Chlorocebus sabaeus BET1L (Bet1 golgi vesicular membrane trafficking protein like)

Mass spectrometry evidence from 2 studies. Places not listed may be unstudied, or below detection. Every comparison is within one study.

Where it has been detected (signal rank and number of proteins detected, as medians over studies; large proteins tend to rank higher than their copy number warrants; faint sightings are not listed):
* Vero E6 cells: #2600 of 4000 (1 study)
* Vero E6 cells (Chlorocebus sabaeus with Severe acute respiratory syndrome coronavirus 2): #2700 of 4300 (1 study)
* COS-7 cells: #4500 of 7900 (1 study)